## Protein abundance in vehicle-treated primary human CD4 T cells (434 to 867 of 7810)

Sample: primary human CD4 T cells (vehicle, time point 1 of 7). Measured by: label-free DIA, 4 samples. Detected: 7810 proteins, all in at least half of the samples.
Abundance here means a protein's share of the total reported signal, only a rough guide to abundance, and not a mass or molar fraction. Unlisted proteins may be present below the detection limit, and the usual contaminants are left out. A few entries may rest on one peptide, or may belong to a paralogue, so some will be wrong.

ST13 (Hsc70-interacting protein): 460 ppm; HNRNPF (Heterogeneous nuclear ribonucleoprotein F): 450 ppm; RPL12 (Large ribosomal subunit protein uL11): 450 ppm; CCT7 (T-complex protein 1 subunit eta): 450 ppm; CAPN1 (Calpain-1 catalytic subunit): 450 ppm; TOR1AIP1 (Torsin-1A-interacting protein 1): 450 ppm; RNH1 (Ribonuclease inhibitor): 450 ppm; HADHB (Trifunctional enzyme subunit beta, mitochondrial): 450 ppm; RALY (RNA-binding protein Raly): 440 ppm; RAB11B (Ras-related protein Rab-11B): 440 ppm; RANBP1 (Ran-specific GTPase-activating protein): 440 ppm; PSMD9 (26S proteasome non-ATPase regulatory subunit 9): 440 ppm; LTA4H (Leukotriene A-4 hydrolase): 440 ppm; ERH (Enhancer of rudimentary homolog): 440 ppm; COX5B (Cytochrome c oxidase subunit 5B, mitochondrial): 440 ppm; NPEPPS (Puromycin-sensitive aminopeptidase): 440 ppm; GNAI1 (Guanine nucleotide-binding protein G(i) subunit alpha-1): 430 ppm; OSTC (Oligosaccharyltransferase complex subunit OSTC): 430 ppm; FBL (rRNA 2'-O-methyltransferase fibrillarin): 430 ppm; IFI16 (Gamma-interferon-inducible protein 16): 430 ppm; ADH5 (Alcohol dehydrogenase class-3): 430 ppm; DPYSL2 (Dihydropyrimidinase-related protein 2): 430 ppm.
PSMA7 (Proteasome subunit alpha type-7): 430 ppm; ERO1A (ERO1-like protein alpha): 430 ppm; EIF6 (Eukaryotic translation initiation factor 6): 430 ppm; RPS27L (Ribosomal protein eS27-like): 430 ppm; CPNE1 (Copine-1): 430 ppm; CORO7 (Coronin-7): 430 ppm; RPN2 (Dolichyl-diphosphooligosaccharide--protein glycosyltransferase subunit 2): 430 ppm; RPL8 (Large ribosomal subunit protein uL2): 420 ppm; JPT1 (Jupiter microtubule associated homolog 1): 420 ppm; U2AF2 (Splicing factor U2AF 65 kDa subunit): 420 ppm; SNRPA1 (U2 small nuclear ribonucleoprotein A'): 420 ppm; SAR1B (Small COPII coat GTPase SAR1B): 420 ppm; CUTA (Protein CutA): 420 ppm; THRAP3 (Thyroid hormone receptor-associated protein 3): 420 ppm; HK1 (Hexokinase-1): 420 ppm; RPL17 (Large ribosomal subunit protein uL22): 420 ppm; VPS4B (Vacuolar protein sorting-associated protein 4B): 420 ppm; RPS4X (Small ribosomal subunit protein eS4, X isoform): 420 ppm; LGALS3BP (Galectin-3-binding protein): 420 ppm; VDAC2 (Non-selective voltage-gated ion channel VDAC2): 420 ppm; PSMB9 (Proteasome subunit beta type-9): 420 ppm; GIMAP7 (GTPase IMAP family member 7): 420 ppm.
TMEM109 (Voltage-gated monoatomic cation channel TMEM109): 410 ppm; HYOU1 (Hypoxia up-regulated protein 1): 410 ppm; NANS (N-acetylneuraminate-9-phosphate synthase): 410 ppm; RPL15 (Large ribosomal subunit protein eL15): 410 ppm; DAZAP1 (DAZ-associated protein 1): 410 ppm; HSP90AB3P (Putative heat shock protein HSP 90-beta-3): 410 ppm; DDX6 (Probable ATP-dependent RNA helicase DDX6): 410 ppm; SPTAN1 (Spectrin alpha chain, non-erythrocytic 1): 410 ppm; H2AX (Histone H2AX): 410 ppm; CTSD (Cathepsin D): 410 ppm; CBR1 (Carbonyl reductase [NADPH] 1): 410 ppm; TOMM22 (Mitochondrial import receptor subunit TOM22 homolog): 410 ppm; ATP5PD (ATP synthase peripheral stalk subunit d, mitochondrial): 400 ppm; GBP5 (Guanylate-binding protein 5): 400 ppm; PSMB2 (Proteasome subunit beta type-2): 400 ppm; ATP5MF (ATP synthase F(0) complex subunit f, mitochondrial): 400 ppm; TPM2 (Tropomyosin beta chain): 400 ppm; UGP2 (UTP--glucose-1-phosphate uridylyltransferase): 400 ppm; NOP58 (Nucleolar protein 58): 400 ppm; ESD (S-formylglutathione hydrolase): 400 ppm; TWF2 (Twinfilin-2): 390 ppm; ACLY (ATP-citrate synthase): 390 ppm.
SEPTIN2 (Septin-2): 390 ppm; LCK (Tyrosine-protein kinase Lck): 390 ppm; GLOD4 (Glyoxalase domain-containing protein 4): 390 ppm; NUDT5 (ADP-sugar pyrophosphatase): 390 ppm; HNRNPA0 (Heterogeneous nuclear ribonucleoprotein A0): 390 ppm; ARHGAP1 (Rho GTPase-activating protein 1): 390 ppm; COPG1 (Coatomer subunit gamma-1): 380 ppm; ACADVL (Very long-chain specific acyl-CoA dehydrogenase, mitochondrial): 380 ppm; BLVRA (Biliverdin reductase A): 380 ppm; IDH3A (Isocitrate dehydrogenase [NAD] subunit alpha, mitochondrial): 380 ppm; NAPA (Alpha-soluble NSF attachment protein): 380 ppm; NDUFV2 (NADH dehydrogenase [ubiquinone] flavoprotein 2, mitochondrial): 380 ppm; LAP3 (Cytosol aminopeptidase): 380 ppm; DGKA (Diacylglycerol kinase alpha): 380 ppm; GALM (Galactose mutarotase): 380 ppm; LMAN2 (Vesicular integral-membrane protein VIP36): 380 ppm; COPZ1 (Coatomer subunit zeta-1): 380 ppm; SSBP1 (Single-stranded DNA-binding protein, mitochondrial): 370 ppm; SPTBN1 (Spectrin beta chain, non-erythrocytic 1): 370 ppm; DLST (Dihydrolipoyllysine-residue succinyltransferase component of 2-oxoglutarate dehydrogenase complex, mitochondrial): 370 ppm; GARS1 (Glycine--tRNA ligase): 370 ppm; TXNDC17 (Thioredoxin domain-containing protein 17): 370 ppm.
RPA1 (Replication protein A 70 kDa DNA-binding subunit): 370 ppm; NONO (Non-POU domain-containing octamer-binding protein): 370 ppm; HPCAL1 (Hippocalcin-like protein 1): 370 ppm; PSIP1 (PC4 and SFRS1-interacting protein): 370 ppm; NUDT21 (Cleavage and polyadenylation specificity factor subunit 5): 360 ppm; HPRT1 (Hypoxanthine-guanine phosphoribosyltransferase): 360 ppm; DCTN2 (Dynactin subunit 2): 360 ppm; ACADM (Medium-chain specific acyl-CoA dehydrogenase, mitochondrial): 360 ppm; ILF2 (Interleukin enhancer-binding factor 2): 360 ppm; HSD17B10 (3-hydroxyacyl-CoA dehydrogenase type-2): 360 ppm; COPB2 (Coatomer subunit beta'): 360 ppm; ACAA2 (3-ketoacyl-CoA thiolase, mitochondrial): 360 ppm; ACAT1 (Acetyl-CoA acetyltransferase, mitochondrial): 360 ppm; CD44 (CD44 antigen): 360 ppm; PRMT1 (Protein arginine N-methyltransferase 1): 360 ppm; COX4I1 (Cytochrome c oxidase subunit 4 isoform 1, mitochondrial): 360 ppm; LMNB2 (Lamin-B2): 360 ppm; TAP1 (Antigen peptide transporter 1): 350 ppm; UBE2D3/UBE2D2 (Ubiquitin-conjugating enzyme E2 D3): 350 ppm; UFM1 (Ubiquitin-fold modifier 1): 350 ppm; TPR (Nucleoprotein TPR): 350 ppm; IMMT (MICOS complex subunit MIC60): 350 ppm.
SERPINB9 (Serpin B9): 350 ppm; CAST (Calpastatin): 350 ppm; SH3BGRL (Adapter SH3BGRL): 350 ppm; VARS1 (Valine--tRNA ligase): 350 ppm; LCP2 (Lymphocyte cytosolic protein 2): 350 ppm; DECR1 (2,4-dienoyl-CoA reductase [(3E)-enoyl-CoA-producing], mitochondrial): 350 ppm; FEN1 (Flap endonuclease 1): 350 ppm; ARCN1 (Coatomer subunit delta): 350 ppm; CYCS (Cytochrome c): 350 ppm; TES (Testin): 350 ppm; FYB1 (FYN-binding protein 1): 350 ppm; LASP1 (LIM and SH3 domain protein 1): 340 ppm; SSB (Lupus La protein): 340 ppm; DDOST (Dolichyl-diphosphooligosaccharide--protein glycosyltransferase 48 kDa subunit): 340 ppm; SNRPD3 (Small nuclear ribonucleoprotein Sm D3): 340 ppm; RPL21 (Large ribosomal subunit protein eL21): 340 ppm; PPA1 (Inorganic pyrophosphatase): 340 ppm; RSL1D1 (Ribosomal L1 domain-containing protein 1): 340 ppm; GIMAP5 (GTPase IMAP family member 5): 340 ppm; USP5 (Ubiquitin carboxyl-terminal hydrolase 5): 340 ppm; MAT2A (S-adenosylmethionine synthase isoform type-2): 340 ppm; SSR4 (Translocon-associated protein subunit delta): 340 ppm.
PFKP (ATP-dependent 6-phosphofructokinase, platelet type): 340 ppm; ZYX (Zyxin): 340 ppm; SFXN1 (Sideroflexin-1): 340 ppm; NOP56 (Nucleolar protein 56): 340 ppm; GLO1 (Lactoylglutathione lyase): 340 ppm; EIF3B (Eukaryotic translation initiation factor 3 subunit B): 340 ppm; OTUB1 (Ubiquitin thioesterase OTUB1): 340 ppm; LBR (Delta(14)-sterol reductase LBR): 340 ppm; ATP5MG (ATP synthase F(0) complex subunit g, mitochondrial): 340 ppm; VASP (Vasodilator-stimulated phosphoprotein): 340 ppm; MAPRE1 (Microtubule-associated protein RP/EB family member 1): 330 ppm; LRRFIP1 (Leucine-rich repeat flightless-interacting protein 1): 330 ppm; PFDN6 (Prefoldin subunit 6): 330 ppm; EFTUD2 (116 kDa U5 small nuclear ribonucleoprotein component): 330 ppm; ARPC5 (Actin-related protein 2/3 complex subunit 5): 330 ppm; LUC7L2 (Putative RNA-binding protein Luc7-like 2): 330 ppm; AHSA1 (Activator of 90 kDa heat shock protein ATPase homolog 1): 330 ppm; DYNC1H1 (Cytoplasmic dynein 1 heavy chain 1): 330 ppm; NUMA1 (Nuclear mitotic apparatus protein 1): 330 ppm; SSR3 (Translocon-associated protein subunit gamma): 330 ppm; LSM5 (U6 snRNA-associated Sm-like protein LSm5): 330 ppm; NUP93 (Nuclear pore complex protein Nup93): 330 ppm.
ADD1 (Alpha-adducin): 330 ppm; DOCK2 (Dedicator of cytokinesis protein 2): 320 ppm; RCC2 (Protein RCC2): 320 ppm; FLII (Protein flightless-1 homolog): 320 ppm; SLC2A3 (Solute carrier family 2, facilitated glucose transporter member 3): 320 ppm; DHX15 (ATP-dependent RNA helicase DHX15): 320 ppm; MTA2 (Metastasis-associated protein MTA2): 320 ppm; CD53 (Leukocyte surface antigen CD53): 320 ppm; CBR3 (Carbonyl reductase [NADPH] 3): 320 ppm; DDX39A (ATP-dependent RNA helicase DDX39A): 320 ppm; LRPPRC (Leucine-rich PPR motif-containing protein, mitochondrial): 310 ppm; SAFB2 (Scaffold attachment factor B2): 310 ppm; STK10 (Serine/threonine-protein kinase 10): 310 ppm; RUVBL2 (RuvB-like 2): 310 ppm; RAP1A (Ras-related protein Rap-1A): 310 ppm; SPCS3 (Signal peptidase complex subunit 3): 310 ppm; ATP1B3 (Sodium/potassium-transporting ATPase subunit beta-3): 310 ppm; FMNL1 (Formin-like protein 1): 310 ppm; EIF2S3 (Eukaryotic translation initiation factor 2 subunit 3): 310 ppm; SEC24C (Protein transport protein Sec24C): 310 ppm; RALYL (RNA-binding Raly-like protein): 310 ppm; YARS1 (Tyrosine--tRNA ligase, cytoplasmic): 310 ppm.
GANAB (Neutral alpha-glucosidase AB): 310 ppm; BRD4 (Bromodomain-containing protein 4): 310 ppm; FLNB (Filamin-B): 310 ppm; GLRX3 (Glutaredoxin-3): 310 ppm; PSMD4 (26S proteasome non-ATPase regulatory subunit 4): 310 ppm; MAT2B (Methionine adenosyltransferase 2 subunit beta): 300 ppm; DBI (Acyl-CoA-binding protein): 300 ppm; EPRS1 (Bifunctional glutamate/proline--tRNA ligase): 300 ppm; EIF3M (Eukaryotic translation initiation factor 3 subunit M): 300 ppm; HDAC1 (Histone deacetylase 1): 300 ppm; ETHE1 (Persulfide dioxygenase ETHE1, mitochondrial): 300 ppm; PPP1CC (Serine/threonine-protein phosphatase PP1-gamma catalytic subunit): 300 ppm; PPP1CB (Serine/threonine-protein phosphatase PP1-beta catalytic subunit): 300 ppm; ERAP1 (Endoplasmic reticulum aminopeptidase 1): 300 ppm; FDPS (Farnesyl pyrophosphate synthase): 300 ppm; IPO5 (Importin-5): 300 ppm; RPL10 (Large ribosomal subunit protein uL16): 300 ppm; SF3B3 (Splicing factor 3B subunit 3): 300 ppm; TBCA (Tubulin-specific chaperone A): 300 ppm; PSMB10 (Proteasome subunit beta type-10): 300 ppm; RAD23B (UV excision repair protein RAD23 homolog B): 300 ppm; ANXA7 (Annexin A7): 290 ppm.
SF3A3 (Splicing factor 3A subunit 3): 290 ppm; ALYREF (THO complex subunit 4): 290 ppm; GBP3 (Guanylate-binding protein 3): 290 ppm; MAPK1IP1L (MAPK-interacting and spindle-stabilizing protein-like): 290 ppm; MANF (Mesencephalic astrocyte-derived neurotrophic factor): 290 ppm; CPNE8 (Copine-8): 290 ppm; COPB1 (Coatomer subunit beta): 290 ppm; PPP2R5C (Serine/threonine-protein phosphatase 2A 56 kDa regulatory subunit gamma isoform): 290 ppm; MARS1 (Methionine--tRNA ligase, cytoplasmic): 290 ppm; RAB14 (Ras-related protein Rab-14): 290 ppm; PHPT1 (14 kDa phosphohistidine phosphatase): 290 ppm; RSU1 (Ras suppressor protein 1): 290 ppm; STOML2 (Stomatin-like protein 2, mitochondrial): 290 ppm; BACC1 (BPTF-associated chromatin complex component 1): 290 ppm; ACO2 (Aconitate hydratase, mitochondrial): 290 ppm; UBE2I (SUMO-conjugating enzyme UBC9): 290 ppm; AKR1A1 (Aldo-keto reductase family 1 member A1): 290 ppm; MGST2 (Microsomal glutathione S-transferase 2): 290 ppm; CAPRIN1 (Caprin-1): 280 ppm; NPC2 (NPC intracellular cholesterol transporter 2): 280 ppm; PRKCSH (Glucosidase 2 subunit beta): 280 ppm; HEXB (Beta-hexosaminidase subunit beta): 280 ppm.
VTA1 (Vacuolar protein sorting-associated protein VTA1 homolog): 280 ppm; STK24 (Serine/threonine-protein kinase 24): 280 ppm; OXSR1 (Serine/threonine-protein kinase OSR1): 280 ppm; ICAM3 (Intercellular adhesion molecule 3): 280 ppm; API5 (Apoptosis inhibitor 5): 280 ppm; SH3BP1 (SH3 domain-binding protein 1): 280 ppm; PPA2 (Inorganic pyrophosphatase 2, mitochondrial): 280 ppm; G3BP1 (Ras GTPase-activating protein-binding protein 1): 280 ppm; RAB5C (Ras-related protein Rab-5C): 280 ppm; HMGN1 (Non-histone chromosomal protein HMG-14): 280 ppm; GBP1 (Guanylate-binding protein 1): 280 ppm; G6PD (Glucose-6-phosphate 1-dehydrogenase): 280 ppm; TNPO1 (Transportin-1): 270 ppm; USO1 (General vesicular transport factor p115): 270 ppm; PYCARD (Apoptosis-associated speck-like protein containing a CARD): 270 ppm; SRM (Spermidine synthase): 270 ppm; EIF3L (Eukaryotic translation initiation factor 3 subunit L): 270 ppm; NUDC (Nuclear migration protein nudC): 270 ppm; RPS17 (Small ribosomal subunit protein eS17): 270 ppm; STAT5B (Signal transducer and activator of transcription 5B): 270 ppm; TFRC (Transferrin receptor protein 1): 270 ppm; ATP2A2 (Sarcoplasmic/endoplasmic reticulum calcium ATPase 2): 270 ppm.
GNAI3 (Guanine nucleotide-binding protein G(i) subunit alpha-3): 270 ppm; DDX23 (Probable ATP-dependent RNA helicase DDX23): 270 ppm; RBM14 (RNA-binding protein 14): 260 ppm; PDCD6IP (Programmed cell death 6-interacting protein): 260 ppm; AP2B1 (AP-2 complex subunit beta): 260 ppm; PGK2 (Phosphoglycerate kinase 2): 260 ppm; PGLS (6-phosphogluconolactonase): 260 ppm; HNRNPUL1 (Heterogeneous nuclear ribonucleoprotein U-like protein 1): 260 ppm; DPP3 (Dipeptidyl peptidase 3): 260 ppm; ETFB (Electron transfer flavoprotein subunit beta): 260 ppm; UBE2M (NEDD8-conjugating enzyme Ubc12): 260 ppm; TOP2A (DNA topoisomerase 2-alpha): 260 ppm; DDB1 (DNA damage-binding protein 1): 260 ppm; HDGF (Hepatoma-derived growth factor): 260 ppm; SEPTIN6 (Septin-6): 260 ppm; NOP2 (28S rRNA (cytosine(4447)-C(5))-methyltransferase): 260 ppm; TARS1 (Threonine--tRNA ligase 1, cytoplasmic): 260 ppm; ECH1 (Delta(3,5)-Delta(2,4)-dienoyl-CoA isomerase, mitochondrial): 260 ppm; HDGFL2 (Hepatoma-derived growth factor-related protein 2): 260 ppm; EIF3H (Eukaryotic translation initiation factor 3 subunit H): 260 ppm; RHOG (Rho-related GTP-binding protein RhoG): 260 ppm; CAB39 (Calcium-binding protein 39): 260 ppm.
ARHGEF6 (Rho guanine nucleotide exchange factor 6): 250 ppm; ATP5MK (ATP synthase F(0) complex subunit k, mitochondrial): 250 ppm; AARS1 (Alanine--tRNA ligase, cytoplasmic): 250 ppm; ACP1 (Low molecular weight phosphotyrosine protein phosphatase): 250 ppm; TMX1 (Thioredoxin-related transmembrane protein 1): 250 ppm; HNRNPH3 (Heterogeneous nuclear ribonucleoprotein H3): 250 ppm; SNRNP200 (U5 small nuclear ribonucleoprotein 200 kDa helicase): 250 ppm; EIF3C (Eukaryotic translation initiation factor 3 subunit C): 250 ppm; SAFB (Scaffold attachment factor B1): 250 ppm; DYNLRB2 (Dynein light chain roadblock-type 2): 250 ppm; CAD (Multifunctional protein CAD): 250 ppm; APEH (Acylamino-acid-releasing enzyme): 250 ppm; RPL34 (Large ribosomal subunit protein eL34): 250 ppm; VPS35 (Vacuolar protein sorting-associated protein 35): 250 ppm; PSMB4 (Proteasome subunit beta type-4): 250 ppm; EIF4G1 (Eukaryotic translation initiation factor 4 gamma 1): 250 ppm; TOP1 (DNA topoisomerase 1): 250 ppm; DCK (Deoxycytidine kinase): 250 ppm; PSMC5 (26S proteasome regulatory subunit 8): 250 ppm; RPS7 (Small ribosomal subunit protein eS7): 240 ppm; SRP68 (Signal recognition particle subunit SRP68): 240 ppm; EIF1 (Eukaryotic translation initiation factor 1): 240 ppm.
ARHGAP4 (Rho GTPase-activating protein 4): 240 ppm; TMOD3 (Tropomodulin-3): 240 ppm; ETF1 (Eukaryotic peptide chain release factor subunit 1): 240 ppm; TARDBP (TAR DNA-binding protein 43): 240 ppm; GNB2 (Guanine nucleotide-binding protein G(I)/G(S)/G(T) subunit beta-2): 240 ppm; ACOT7 (Cytosolic acyl coenzyme A thioester hydrolase): 240 ppm; SCP2 (Sterol carrier protein 2): 240 ppm; PSMD1 (26S proteasome non-ATPase regulatory subunit 1): 240 ppm; RASAL3 (RAS protein activator like-3): 240 ppm; TCEA1 (Transcription elongation factor A protein 1): 240 ppm; SH3KBP1 (SH3 domain-containing kinase-binding protein 1): 240 ppm; DNAJC9 (DnaJ homolog subfamily C member 9): 240 ppm; SF1 (Splicing factor 1): 240 ppm; TUBB6 (Tubulin beta-6 chain): 240 ppm; ACAP1 (Arf-GAP with coiled-coil, ANK repeat and PH domain-containing protein 1): 240 ppm; ARHGAP25 (Rho GTPase-activating protein 25): 240 ppm; ENO2 (Gamma-enolase): 240 ppm; NDUFS3 (NADH dehydrogenase [ubiquinone] iron-sulfur protein 3, mitochondrial): 240 ppm; CSRP1 (Cysteine and glycine-rich protein 1): 240 ppm; TMED5 (Transmembrane emp24 domain-containing protein 5): 240 ppm; RAB8A (Ras-related protein Rab-8A): 240 ppm; CSE1L (Exportin-2): 240 ppm.
SUCLG2 (Succinate--CoA ligase [GDP-forming] subunit beta, mitochondrial): 240 ppm; AP2A1 (AP-2 complex subunit alpha-1): 240 ppm; BUB3 (Mitotic checkpoint protein BUB3): 230 ppm; DDX50 (ATP-dependent RNA helicase DDX50): 230 ppm; SF3A1 (Splicing factor 3A subunit 1): 230 ppm; BSG (Basigin): 230 ppm; SEC23A (Protein transport protein Sec23A): 230 ppm; UBE2L6 (Ubiquitin/ISG15-conjugating enzyme E2 L6): 230 ppm; CLTA (Clathrin light chain A): 230 ppm; CD3E (T-cell surface glycoprotein CD3 epsilon chain): 230 ppm; GET3 (ATPase GET3): 230 ppm; NNT (NAD(P) transhydrogenase, mitochondrial): 230 ppm; COX6B1 (Cytochrome c oxidase subunit 6B1): 230 ppm; OLA1 (Obg-like ATPase 1): 230 ppm; XRN2 (5'-3' exoribonuclease 2): 230 ppm; SNX1 (Sorting nexin-1): 230 ppm; GBP2 (Guanylate-binding protein 2): 230 ppm; ZC3HAV1 (Zinc finger CCCH-type antiviral protein 1): 230 ppm; RAB5A (Ras-related protein Rab-5A): 230 ppm; RBM3 (RNA-binding protein 3): 230 ppm; MRPL12 (Large ribosomal subunit protein bL12m): 230 ppm; SATB1 (DNA-binding protein SATB1): 230 ppm.
DNM2 (Dynamin-2): 230 ppm; DLAT (Dihydrolipoyllysine-residue acetyltransferase component of pyruvate dehydrogenase complex, mitochondrial): 230 ppm; TPT1 (Translationally-controlled tumor protein): 230 ppm; SDHB (Succinate dehydrogenase [ubiquinone] iron-sulfur subunit, mitochondrial): 230 ppm; PSPC1 (Paraspeckle component 1): 220 ppm; ITGB7 (Integrin beta-7): 220 ppm; ANXA4 (Annexin A4): 220 ppm; HADH (Hydroxyacyl-coenzyme A dehydrogenase, mitochondrial): 220 ppm; SEC61B (Protein transport protein Sec61 subunit beta): 220 ppm; CMPK1 (UMP-CMP kinase): 220 ppm; GMPS (GMP synthase [glutamine-hydrolyzing]): 220 ppm; EIF2S2 (Eukaryotic translation initiation factor 2 subunit 2): 220 ppm; CD3D (T-cell surface glycoprotein CD3 delta chain): 220 ppm; GNAS (Guanine nucleotide-binding protein G(s) subunit alpha isoforms short): 220 ppm; NUP210 (Nuclear pore membrane glycoprotein 210): 220 ppm; SSR1 (Translocon-associated protein subunit alpha): 220 ppm; PAK2 (Serine/threonine-protein kinase PAK 2): 220 ppm; OGDH (2-oxoglutarate dehydrogenase complex component E1): 220 ppm; PSMB8 (Proteasome subunit beta type-8): 220 ppm; YES1 (Tyrosine-protein kinase Yes): 220 ppm; SUCLG1 (Succinate--CoA ligase [ADP/GDP-forming] subunit alpha, mitochondrial): 220 ppm; NDUFS1 (NADH-ubiquinone oxidoreductase 75 kDa subunit, mitochondrial): 220 ppm.
EIF3K (Eukaryotic translation initiation factor 3 subunit K): 220 ppm; GRAP2 (GRB2-related adapter protein 2): 220 ppm; SPN (Leukosialin): 220 ppm; PSMF1 (Proteasome inhibitor PI31 subunit): 220 ppm; PSMD3 (26S proteasome non-ATPase regulatory subunit 3): 220 ppm; RPS15 (Small ribosomal subunit protein uS19): 220 ppm; SLC3A2 (Amino acid transporter heavy chain SLC3A2): 220 ppm; LARS1 (Leucine--tRNA ligase, cytoplasmic): 210 ppm; ATP5ME (ATP synthase F(0) complex subunit e, mitochondrial): 210 ppm; PRPF8 (Pre-mRNA-processing-splicing factor 8): 210 ppm; XPNPEP1 (Xaa-Pro aminopeptidase 1): 210 ppm; AKR7A2 (Aflatoxin B1 aldehyde reductase member 2): 210 ppm; VAMP8 (Vesicle-associated membrane protein 8): 210 ppm; QARS1 (Glutamine--tRNA ligase): 210 ppm; PSMD2 (26S proteasome non-ATPase regulatory subunit 2): 210 ppm; COX5A (Cytochrome c oxidase subunit 5A, mitochondrial): 210 ppm; NIT2 (Omega-amidase NIT2): 210 ppm; EIF3I (Eukaryotic translation initiation factor 3 subunit I): 210 ppm; SEPTIN11 (Septin-11): 210 ppm; EMD (Emerin): 210 ppm; RPL35 (Large ribosomal subunit protein uL29): 210 ppm; IPO9 (Importin-9): 210 ppm.
SNRPB (Small nuclear ribonucleoprotein-associated proteins B and B'): 210 ppm; GSR (Glutathione reductase, mitochondrial): 210 ppm; LNPEP (Leucyl-cystinyl aminopeptidase): 210 ppm; DARS1 (Aspartate--tRNA ligase, cytoplasmic): 210 ppm; PFKL (ATP-dependent 6-phosphofructokinase, liver type): 210 ppm; XPO1 (Exportin-1): 210 ppm; RBM39 (RNA-binding protein 39): 210 ppm; BIN1 (Myc box-dependent-interacting protein 1): 210 ppm; RRM1 (Ribonucleoside-diphosphate reductase large subunit): 210 ppm; ATP6V1G1 (V-type proton ATPase subunit G 1): 210 ppm; STIM1 (Stromal interaction molecule 1): 210 ppm; ARF6 (ADP-ribosylation factor 6): 210 ppm; TXNRD1 (Thioredoxin reductase 1, cytoplasmic): 210 ppm; ARHGAP45 (Rho GTPase-activating protein 45): 210 ppm; PSAT1 (Phosphoserine aminotransferase): 210 ppm; HADHA (Trifunctional enzyme subunit alpha, mitochondrial): 200 ppm; MYO1E (Unconventional myosin-Ie): 200 ppm; LIMD2 (LIM domain-containing protein 2): 200 ppm; PYM1 (Partner of Y14 and mago): 200 ppm; KPNA3 (Importin subunit alpha-4): 200 ppm; AIFM1 (Apoptosis-inducing factor 1, mitochondrial): 200 ppm; TPP2 (Tripeptidyl-peptidase 2): 200 ppm.
DLD (Dihydrolipoyl dehydrogenase, mitochondrial): 200 ppm; UQCRC2 (Cytochrome b-c1 complex subunit 2, mitochondrial): 200 ppm; VRK1 (Serine/threonine-protein kinase VRK1): 200 ppm; CPOX (Oxygen-dependent coproporphyrinogen-III oxidase, mitochondrial): 200 ppm; DRG1 (Developmentally-regulated GTP-binding protein 1): 200 ppm; SRI (Sorcin): 200 ppm; PPIH (Peptidyl-prolyl cis-trans isomerase H): 200 ppm; UFL1 (E3 UFM1-protein ligase 1): 200 ppm; HCFC1 (Host cell factor 1): 200 ppm; PDCD5 (Programmed cell death protein 5): 200 ppm; EIF3F (Eukaryotic translation initiation factor 3 subunit F): 200 ppm; PTPA (Serine/threonine-protein phosphatase 2A activator): 200 ppm; CARS1 (Cysteine--tRNA ligase, cytoplasmic): 200 ppm; CTSB (Cathepsin B): 200 ppm; ACTR3B (Actin-related protein 3B): 200 ppm; LONP1 (Lon protease homolog, mitochondrial): 200 ppm; CELF2 (CUGBP Elav-like family member 2): 200 ppm; PDHB (Pyruvate dehydrogenase E1 component subunit beta, mitochondrial): 200 ppm; PGM1 (Phosphoglucomutase-1): 200 ppm; FKBP3 (Peptidyl-prolyl cis-trans isomerase FKBP3): 200 ppm; MAP2K1 (Dual specificity mitogen-activated protein kinase kinase 1): 200 ppm; SMC1A (Structural maintenance of chromosomes protein 1A): 200 ppm.
RPS6KA3 (Ribosomal protein S6 kinase alpha-3): 190 ppm; FARSB (Phenylalanine--tRNA ligase beta subunit): 190 ppm; UCHL3 (Ubiquitin carboxyl-terminal hydrolase isozyme L3): 190 ppm; CHMP4A (Charged multivesicular body protein 4a): 190 ppm; CPNE3 (Copine-3): 190 ppm; RPA2 (Replication protein A 32 kDa subunit): 190 ppm; UQCRFS1 (Cytochrome b-c1 complex subunit Rieske, mitochondrial): 190 ppm; CACYBP (Calcyclin-binding protein): 190 ppm; SNRPGP15/SNRPG (Putative small nuclear ribonucleoprotein G-like protein 15): 190 ppm; SARS1 (Serine--tRNA ligase, cytoplasmic): 190 ppm; ME2 (NAD-dependent malic enzyme, mitochondrial): 190 ppm; TTLL12 (Tubulin--tyrosine ligase-like protein 12): 190 ppm; SCAMP3 (Secretory carrier-associated membrane protein 3): 190 ppm; SMARCA5 (SWI/SNF-related matrix-associated actin-dependent regulator of chromatin subfamily A member 5): 190 ppm; ADSS2 (Adenylosuccinate synthetase isozyme 2): 190 ppm; GLS (Glutaminase kidney isoform, mitochondrial): 190 ppm.